**Mylk2 Myosin light chain kinase 2, skeletal/cardiac muscle in Mus musculus**

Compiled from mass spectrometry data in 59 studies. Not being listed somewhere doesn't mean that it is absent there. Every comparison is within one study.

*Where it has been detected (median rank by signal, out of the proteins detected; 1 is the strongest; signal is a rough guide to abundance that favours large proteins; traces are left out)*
  rectus femoris muscle: #93 of 2700 (1 study)
  muscle: #170 of 3500 (3 studies, 140 to 230)
  skeletal muscle: #240 of 3200 (17 studies, middle half 180 to 450)
  extensor digitorum longus muscle: #250 of 3400 (2 studies, 100 to 400)
  gastrocnemius muscle: #240 of 3100 (6 studies, 210 to 360)
  triceps brachii muscle: #210 of 2000 (1 study)
  stomach: #480 of 7700 (1 study)
  quadriceps muscle: #320 of 3100 (3 studies, 190 to 780)
  tibialis anterior muscle: #260 of 1900 (4 studies, 250 to 280)
  muscle-tendon junction: #570 of 3400 (1 study)
  diaphragm: #820 of 6100 (1 study)
  aorta: #680 of 4200 (2 studies, 540 to 820)
  flexor digitorum brevis muscle: #450 of 1700 (1 study)
  soleus muscle: #690 of 3500 (8 studies, middle half 490 to 940)
  subcutaneous adipose tissue: #1400 of 6200 (2 studies, 570 to 2200)
  tendon: #1100 of 3600 (1 study)
  blood plasma: #850 of 1600 (2 studies, 250 to 1500)
  C2C12 cells: #2100 of 7200 (1 study)
  bone marrow: #3000 of 7600 (2 studies, 1600 to 4500)
  visceral adipose tissue: #2800 of 6400 (2 studies, 2300 to 3300)
  brown adipose tissue: #2800 of 5400 (4 studies, 2200 to 3500)
  striatum: #4600 of 7800 (1 study)
  paw skin: #4400 of 6900 (2 studies, 3900 to 4800)

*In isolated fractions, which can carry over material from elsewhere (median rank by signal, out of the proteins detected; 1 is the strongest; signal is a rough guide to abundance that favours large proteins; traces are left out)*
  skeletal muscle, soluble fraction: #120 of 3100 (1 study)
  skeletal muscle, cytosol: #100 of 1500 (1 study)
  gastrocnemius muscle, soluble fraction: #220 of 4300 (1 study)
  skeletal muscle, myofibrillar fraction: #200 of 1100 (1 study)
  skeletal muscle, insoluble fraction: #410 of 1800 (1 study)

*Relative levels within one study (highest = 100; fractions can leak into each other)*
  skeletal muscle 100, muscle-tendon junction 77, tendon 32
  skeletal muscle 100, bone marrow 8

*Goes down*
  Psme3 siRNA vs control luciferase siRNA [mouse C2C12 myoblast cells]: 1.7-fold (n=2)
  muscle-specific Taz knockout vs wild type, both on high-fat control diet [gastrocnemius muscle of adult male mice]: 1.5-fold (n=5)
  COX10 knockout vs wild type [gastrocnemius muscle of adult male mice]: 5.4-fold (n=3)
  exercise training vs sedentary [triceps muscle of mice]: 1.7-fold (n=5)

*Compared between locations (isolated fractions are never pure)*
  brain capillary fraction vs whole brain lysate [Mus musculus]: 3.4-fold lower (n=4)
  cTECs vs mTECs [Mus musculus]: 1.5-fold lower (n=3)
  tendon vs central muscle [soleus muscle of mice, dissected into parts]: 3.1-fold lower (n=4)
  tendon vs muscle-tendon junction [soleus muscle of mice, dissected into parts]: 2.6-fold lower (n=4)

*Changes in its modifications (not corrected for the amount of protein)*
  S161 phosphorylation (Q8VCR8): compound 258 (2 h) vs vehicle (2 h) [muscle bundles of mice]: 2.2-fold higher (n=5)
  S161 phosphorylation (Q8VCR8): compound 258 (30 min) vs vehicle (30 min) [muscle bundles of mice]: 3.6-fold higher (n=5)